# SEC14L3 – SEC14-like protein 3, Homo sapiens [Q9UDX4]

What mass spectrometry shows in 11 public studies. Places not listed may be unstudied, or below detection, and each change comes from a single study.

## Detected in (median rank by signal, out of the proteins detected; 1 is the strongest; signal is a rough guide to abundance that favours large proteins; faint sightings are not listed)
* retina; #350 of 2100 (1 study)
* differentiated neural progenitor cells; #1500 of 5900 (1 study)
* upper respiratory tract swabs (Homo sapiens with Severe acute respiratory syndrome coronavirus 2); #760 of 1200 (1 study)
* U1 cells (Homo sapiens with Human immunodeficiency virus 1); #2100 of 6400 (1 study)
* hepatocyte spheroids; #1800 of 3700 (1 study)
* bronchoalveolar lavage fluid; #2100 of 4600 (1 study)
* hepatocytes; #2300 of 4300 (2 studies, 2100 to 2500)
* luminal progenitor cells; #4000 of 5800 (1 study)

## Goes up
* YRDC knockdown vs control knockdown, both in high threonine medium — human GSC456 glioblastoma stem cells — 1.7-fold (n=4)
* 12 h after enzymatic dissociation vs undissociated monolayer — human induced pluripotent stem cell-derived retinal pigment epithelium monolayers — 1.7-fold (n=3)

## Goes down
* ancestral SARS-CoV-2 (7 days) vs not infected — human Calu-3 lung adenocarcinoma cells — 1.3-fold (n=3)
* alpha variant SARS-CoV-2 (7 days) vs not infected — human Calu-3 lung adenocarcinoma cells — 1.4-fold (n=3)
* prostratin vs untreated — human U1 promonocytic cells latently infected with HIV-1 — 1.5-fold (n=3)
* prostratin vs untreated — human U937 promonocytic cells — 1.5-fold (n=3)